== Bos taurus SLC6A11, Transporter [E1BPI1] ==

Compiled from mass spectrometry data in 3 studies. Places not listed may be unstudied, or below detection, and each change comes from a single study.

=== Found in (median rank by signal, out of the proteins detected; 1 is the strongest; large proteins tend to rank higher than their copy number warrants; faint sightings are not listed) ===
cerebral cortex	rank 830 of 1200 (1 study)
arcuate nucleus	rank 1700 of 4300 (1 study)

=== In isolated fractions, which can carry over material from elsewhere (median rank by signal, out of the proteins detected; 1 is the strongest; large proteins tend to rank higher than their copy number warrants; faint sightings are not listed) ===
rod outer segments, membranes	rank 51 of 2900 (1 study)